## B0272.4 Uncharacterized protein B0272.4 in Caenorhabditis elegans

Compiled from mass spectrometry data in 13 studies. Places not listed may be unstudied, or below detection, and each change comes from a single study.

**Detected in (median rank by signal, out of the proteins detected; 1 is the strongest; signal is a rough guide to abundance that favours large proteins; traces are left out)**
* intestine [#1200 of 2100 (1 study)]
* young adult [#2300 of 4900 (1 study)]
* whole organism [#2400 of 5200 (2 studies, 1800 to 3000)]
* L4 larva [#2600 of 6000 (1 study)]
* whole body [#2700 of 5200 (5 studies, 2300 to 3400)]
* whole animal [#3100 of 5500 (2 studies, 3000 to 3300)]

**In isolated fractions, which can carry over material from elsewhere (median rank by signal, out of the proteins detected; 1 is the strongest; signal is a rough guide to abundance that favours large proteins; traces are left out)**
* L4 larva, mitochondria [#850 of 5900 (1 study)]

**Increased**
* single whole adult Caenorhabditis elegans worms; adult day 10 vs adult day 5: 2.2× (n=10)
* insoluble fraction of lysate from non-synchronized hsp-17 deletion Caenorhabditis elegans heated at 37 °C; added Sip1 vs no added chaperone: 2.5× (n=4)

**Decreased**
* soluble fraction of lysate from non-synchronized hsp-17 deletion Caenorhabditis elegans heated at 37 °C; added Hsp17 vs no added chaperone: 1.5× (n=4)
* soluble fraction of lysate from non-synchronized hsp-17 deletion Caenorhabditis elegans heated at 37 °C; added Sip1 vs no added chaperone: 1.5× (n=4)
* young adult Caenorhabditis elegans worms; vhl-1(ok161) mutant vs wild type: 3.5× (n=3)

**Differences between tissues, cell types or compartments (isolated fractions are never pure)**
* Caenorhabditis elegans; gonad vs intestine, single-worm tissue: quantified only in intestine, 1 worm (n=6)
* Caenorhabditis elegans; gonad vs intestine, tissue pooled from five worms: quantified only in intestine, 5 worms (n=4)
* Caenorhabditis elegans; gonad vs intestine: quantified only in intestine (n=3)